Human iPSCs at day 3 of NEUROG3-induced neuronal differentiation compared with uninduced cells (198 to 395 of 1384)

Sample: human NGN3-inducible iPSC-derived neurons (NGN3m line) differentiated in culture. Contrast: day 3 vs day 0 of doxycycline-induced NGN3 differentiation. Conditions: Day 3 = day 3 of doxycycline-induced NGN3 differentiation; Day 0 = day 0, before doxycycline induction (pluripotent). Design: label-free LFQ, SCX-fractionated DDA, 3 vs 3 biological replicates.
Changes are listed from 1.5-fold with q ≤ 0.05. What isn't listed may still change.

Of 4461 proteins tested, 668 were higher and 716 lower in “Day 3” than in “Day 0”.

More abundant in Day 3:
gene_name	protein	fold	replicates_agreeing	q
HSPB1	Heat shock protein beta-1	4.7×	3/3	2e-05
MACROH2A2	Core histone macro-H2A.2	4.7×	3/3	6e-06
GBA1	Lysosomal acid glucosylceramidase	4.6×	3/3	6e-05
CCDC88A	Girdin	4.5×	3/3	4e-05
MYO18A	Unconventional myosin-XVIIIa	4.5×	3/3	0.0002
GAP43	Neuromodulin	4.5×	3/3	0.0002
ARID3A	AT-rich interactive domain-containing protein 3A	4.5×	3/3	7e-06
GYS1	Glycogen [starch] synthase, muscle	4.4×	3/3	3e-05
APBA2	Amyloid-beta A4 precursor protein-binding family A member 2	4.3×	3/3	0.0005
SSBP3/SSBP2	Single-stranded DNA-binding protein 3	4.3×	3/3	1e-05
SORBS1	Sorbin and SH3 domain-containing protein 1	4.3×	3/3	1e-05
PRPH	Peripherin	4.2×	3/3	0.01
SPARC	SPARC	4.1×	3/3	1e-05
CD59	CD59 glycoprotein	4.1×	3/3	0.008
MAP1LC3B/MAP1LC3B2	Microtubule-associated protein 1 light chain 3 beta	4×	3/3	2e-05
SCML2	Sex comb on midleg-like protein 2	4×	3/3	0.0001
BAIAP2	BAR/IMD domain-containing adapter protein 2	4×	3/3	6e-06
ASAP1	Arf-GAP with SH3 domain, ANK repeat and PH domain-containing protein 1	4×	3/3	0.002
IQSEC1	IQ motif and SEC7 domain-containing protein 1	3.9×	3/3	0.002
PDIA5	Protein disulfide-isomerase A5	3.9×	3/3	2e-05
CBFB	Core-binding factor subunit beta	3.9×	3/3	0.0008
SFN	14-3-3 protein sigma	3.9×	3/3	0.0001
SH3BGRL3	SH3 domain-binding glutamic acid-rich-like protein 3	3.8×	3/3	0.001
S100A11	Protein S100-A11	3.7×	3/3	0.0001
SLC12A2	Solute carrier family 12 member 2	3.7×	3/3	0.0003
RCN1	Reticulocalbin-1	3.7×	3/3	0.0001
LDB1	LIM domain-binding protein 1	3.7×	3/3	0.0003
GAA	Lysosomal alpha-glucosidase	3.7×	3/3	0.0002
PREP	Prolyl endopeptidase	3.6×	3/3	4e-06
HJURP	Holliday junction recognition protein	3.5×	3/3	0.0003
NME1	Nucleoside diphosphate kinase A	3.5×	3/3	0.005
CRMP1	Dihydropyrimidinase-related protein 1	3.5×	3/3	6e-06
CKB	Creatine kinase B-type	3.5×	3/3	1e-05
ATP5F1D	ATP synthase F(1) complex subunit delta, mitochondrial	3.4×	3/3	0.0002
ASMTL	Probable bifunctional dTTP/UTP pyrophosphatase/methyltransferase protein	3.4×	3/3	2e-05
KLC2	Kinesin light chain 2	3.4×	3/3	0.0002
NCS1	Neuronal calcium sensor 1	3.4×	3/3	0.0004
FHL1	Four and a half LIM domains protein 1	3.4×	3/3	2e-05
CD63	CD63 antigen	3.4×	3/3	0.009
CDK6	Cyclin-dependent kinase 6	3.4×	3/3	6e-05
NES	Nestin	3.4×	3/3	6e-06
STMN1	Stathmin	3.4×	3/3	0.0003
TACC2	Transforming acidic coiled-coil containing protein 2	3.4×	3/3	0.0004
CPPED1	Serine/threonine-protein phosphatase CPPED1	3.4×	3/3	0.0007
ANXA6	Annexin A6	3.3×	3/3	8e-06
LARP7	La-related protein 7	3.3×	3/3	4e-05
H1-4	Histone H1.4	3.3×	3/3	1e-05
VIM	Vimentin	3.3×	3/3	0.01
MSI1	RNA-binding protein Musashi homolog 1	3.2×	3/3	2e-05
SEPTIN11	Septin-11	3.2×	3/3	6e-06
ROBO1	Roundabout homolog 1	3.2×	3/3	0.002
POGLUT2	Protein O-glucosyltransferase 2	3.2×	3/3	0.002
CFL2	Cofilin-2	3.2×	3/3	4e-05
S100A13	Protein S100-A13	3.2×	3/3	4e-05

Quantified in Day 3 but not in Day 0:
gene_name	description	replicates_detected
CPLX2	Complexin-2	3/3
PLXND1	Plexin-D1	3/3
PREX1	Phosphatidylinositol 3,4,5-trisphosphate-dependent Rac exchanger 1 protein	3/3
STX12	Syntaxin-12	3/3
TCAF1	TRPM8 channel-associated factor 1	3/3
RWDD4	RWD domain-containing protein 4	3/3
NPTX1	Neuronal pentraxin-1	3/3
FKBP9	Peptidyl-prolyl cis-trans isomerase FKBP9	3/3
LDB3	LIM domain-binding protein 3	3/3
HSPA12A	Heat shock 70 kDa protein 12A	3/3
SUN2	SUN domain-containing protein 2	3/3
APOBEC2	C->U-editing enzyme APOBEC-2	3/3
TLX3	T-cell leukemia homeobox protein 3	3/3
PHYHIP	Phytanoyl-CoA hydroxylase-interacting protein	3/3
IGFBPL1	Insulin-like growth factor-binding protein-like 1	3/3
MCC	Colorectal mutant cancer protein	3/3
ZNF516	Zinc finger protein 516	3/3
FAM110A	Protein FAM110A	3/3
CYGB	Cytoglobin	3/3
MTX3	Metaxin-3	3/3
MAP4K5	Mitogen-activated protein kinase kinase kinase kinase 5	3/3
ZEB2	Zinc finger E-box-binding homeobox 2	3/3
ZEB1	Zinc finger E-box-binding homeobox 1	3/3
EFNB1	Ephrin-B1	3/3
CELSR2	Cadherin EGF LAG seven-pass G-type receptor 2	3/3
C11orf68	UPF0696 protein C11orf68	3/3
HDAC5	Histone deacetylase 5	3/3
CIZ1	Cip1-interacting zinc finger protein	3/3
PDK2	[Pyruvate dehydrogenase (acetyl-transferring)] kinase isozyme 2, mitochondrial	3/3
HECW2	E3 ubiquitin-protein ligase HECW2	3/3
RAD23A	UV excision repair protein RAD23 homolog A	3/3
MRPS2	Small ribosomal subunit protein uS2m	3/3
SOX5	Transcription factor SOX-5	3/3
ALPG/ALPP	Alkaline phosphatase, germ cell type	3/3
POU3F2	POU domain, class 3, transcription factor 2	3/3
NPTX2	Neuronal pentraxin-2	3/3
HMG20B	SWI/SNF-related matrix-associated actin-dependent regulator of chromatin subfamily E member 1-related	3/3

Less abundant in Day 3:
symbol	protein_name	fold	replicates_agreeing	q
BUB1B	Mitotic checkpoint serine/threonine-protein kinase BUB1 beta	3.9×	3/3	5e-05
NUP210	Nuclear pore membrane glycoprotein 210	3.9×	3/3	7e-05
TTK	Dual specificity protein kinase TTK	3.9×	3/3	1e-05
VSNL1	Visinin-like protein 1	3.8×	3/3	3e-05
AP1M2	AP-1 complex subunit mu-2	3.8×	3/3	0.0003
PDLIM1	PDZ and LIM domain protein 1	3.8×	3/3	8e-06
FHL2	Four and a half LIM domains protein 2	3.7×	3/3	0.0002
SEPTIN10	Septin-10	3.7×	3/3	4e-05
KRT18	Keratin, type I cytoskeletal 18	3.6×	3/3	6e-06
CHEK1	Serine/threonine-protein kinase Chk1	3.6×	3/3	0.0001
AIF1L	Allograft inflammatory factor 1-like	3.5×	2/2	0.0007
HMGCS1	Hydroxymethylglutaryl-CoA synthase, cytoplasmic	3.5×	3/3	7e-06
BAIAP2L1	BAR/IMD domain-containing adapter protein 2-like 1	3.5×	3/3	6e-05
CTSV	Cathepsin L2	3.5×	2/2	0.002
CXADR	Coxsackievirus and adenovirus receptor	3.5×	3/3	8e-05
TRIM25	E3 ubiquitin/ISG15 ligase TRIM25	3.4×	3/3	0.0003
VWA5A	von Willebrand factor A domain-containing protein 5A	3.4×	2/2	0.0003
CDC123	Translation initiation factor eIF2 assembly protein	3.4×	3/3	3e-05
NHERF1	Na(+)/H(+) exchange regulatory cofactor NHE-RF1	3.4×	3/3	2e-05
PLEC	Plectin	3.4×	3/3	2e-05
ASNS	Asparagine synthetase [glutamine-hydrolyzing]	3.3×	3/3	2e-05
LIN28A	Protein lin-28 homolog A	3.3×	3/3	0.0001
PLCB3	1-phosphatidylinositol 4,5-bisphosphate phosphodiesterase beta-3	3.3×	3/3	1e-05
VRK2	Serine/threonine-protein kinase VRK2	3.2×	3/3	0.0002
ARMCX2	Armadillo repeat-containing X-linked protein 2	3.2×	3/3	0.0003
PLS3	Plastin-3	3.2×	3/3	9e-06
MYO1C	Unconventional myosin-Ic	3.2×	3/3	0.0009
ZC3HAV1	Zinc finger CCCH-type antiviral protein 1	3.2×	3/3	7e-05
CRABP2	Cellular retinoic acid-binding protein 2	3.2×	3/3	0.0004
JUP	Junction plakoglobin	3.1×	3/3	2e-05
LASP1	LIM and SH3 domain protein 1	3.1×	3/3	5e-05
LCP1	Plastin-2	3.1×	3/3	0.05
GPATCH4	G patch domain-containing protein 4	3.1×	3/3	0.0001
NOA1	Nitric oxide-associated protein 1	3.1×	3/3	0.0002
LPCAT1	Lysophosphatidylcholine acyltransferase 1	3.1×	2/2	0.0002
CCNB1	G2/mitotic-specific cyclin-B1	3×	3/3	0.0002
SKA3	Spindle and kinetochore-associated protein 3	3×	3/3	2e-05
KDM2B	Lysine-specific demethylase 2B	3×	3/3	0.0002
KRT8	Keratin, type II cytoskeletal 8	2.9×	3/3	1e-05
MIS18BP1	Mis18-binding protein 1	2.9×	3/3	0.0003
DDAH1	N(G),N(G)-dimethylarginine dimethylaminohydrolase 1	2.9×	3/3	0.0002
RIPK1	Receptor-interacting serine/threonine-protein kinase 1	2.9×	3/3	0.0006
AASS	Alpha-aminoadipic semialdehyde synthase, mitochondrial	2.9×	3/3	2e-05
GTF2I	General transcription factor II-I	2.9×	3/3	1e-05
ARHGEF16	Rho guanine nucleotide exchange factor 16	2.9×	2/2	0.002
BSG	Basigin	2.9×	3/3	0.0001
RAB12	Ras-related protein Rab-12	2.9×	3/3	0.001
TFRC	Transferrin receptor protein 1	2.9×	3/3	4e-05
DLGAP5	Disks large-associated protein 5	2.8×	3/3	7e-05
MAPKAPK3	MAP kinase-activated protein kinase 3	2.8×	2/2	0.003
CD2AP	CD2-associated protein	2.8×	3/3	0.0001
EIF2D	Eukaryotic translation initiation factor 2D	2.8×	3/3	0.0007
MYO1E	Unconventional myosin-Ie	2.8×	3/3	0.001

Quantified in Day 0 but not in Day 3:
symbol	name	replicates_detected
RBM47	RNA-binding protein 47	3/3
IFITM2	Interferon-induced transmembrane protein 2	3/3
SYT6	Synaptotagmin-6	3/3
IDO1	Indoleamine 2,3-dioxygenase 1	3/3
DHRS4	Dehydrogenase/reductase SDR family member 4	3/3
MANBA	Beta-mannosidase	3/3
MYSM1	Deubiquitinase MYSM1	3/3
ATP1A2	Sodium/potassium-transporting ATPase subunit alpha-2	3/3
PIPOX	Peroxisomal sarcosine oxidase	3/3
NBEAL2	Neurobeachin-like protein 2	3/3
LCK	Tyrosine-protein kinase Lck	3/3
SPINT2	Kunitz-type protease inhibitor 2	3/3
DHX33	ATP-dependent RNA helicase DHX33	3/3
PITHD1	PITH domain-containing protein 1	3/3
TRIM65	E3 ubiquitin-protein ligase TRIM65	3/3
PBX1	Pre-B-cell leukemia transcription factor 1	3/3
FREM2	FRAS1-related extracellular matrix protein 2	3/3
SFRP2	Secreted frizzled-related protein 2	3/3
RAB6B	Ras-related protein Rab-6B	3/3
TTLL4	Tubulin monoglutamylase TTLL4	3/3
NLGN4X/NLGN4Y	Neuroligin-4, X-linked	3/3
RHPN2	Rhophilin-2	3/3
APTX	Aprataxin	3/3
ORC1	Origin recognition complex subunit 1	3/3
SIPA1L1	Signal-induced proliferation-associated 1-like protein 1	3/3
SULT1A4/SULT1A3	Sulfotransferase 1A4	3/3
CLU	Clusterin	3/3
ARAP3	Arf-GAP with Rho-GAP domain, ANK repeat and PH domain-containing protein 3	3/3
N4BP3	NEDD4-binding protein 3	3/3
DCLK1	Serine/threonine-protein kinase DCLK1	3/3
ACOT1/ACOT2	Acyl-coenzyme A thioesterase 1	3/3
LRP8	Low-density lipoprotein receptor-related protein 8	3/3
LONP2	Lon protease homolog 2, peroxisomal	3/3
CNMD	Leukocyte cell-derived chemotaxin 1	3/3
FLT1	Vascular endothelial growth factor receptor 1	3/3
UXS1	UDP-glucuronic acid decarboxylase 1	3/3
NANOG/NANOGP1/NANOGP8	Homeobox protein NANOG	3/3
COPRS	Coordinator of PRMT5 and differentiation stimulator	3/3
LHPP	Phospholysine phosphohistidine inorganic pyrophosphate phosphatase	3/3
KDR	Vascular endothelial growth factor receptor 2	3/3
MCL1	Induced myeloid leukemia cell differentiation protein Mcl-1	3/3
PHLPP1	PH domain leucine-rich repeat-containing protein phosphatase 1	3/3
SNTB1	Beta-1-syntrophin	3/3
TNIK	TRAF2 and NCK-interacting protein kinase	3/3
SLC27A2	Long-chain fatty acid transport protein 2	3/3
GRHL2	Grainyhead-like protein 2 homolog	3/3
ICA1	Islet cell autoantigen 1	3/3
INF2	Inverted formin-2	3/3
FAT1	Protocadherin Fat 1	3/3
SH3D19	SH3 domain-containing protein 19	3/3
GSKIP	GSK3B-interacting protein	3/3
BCL9	B-cell CLL/lymphoma 9 protein	3/3
IFRD1	Interferon-related developmental regulator 1	3/3
GLCCI1	Glucocorticoid-induced transcript 1 protein	3/3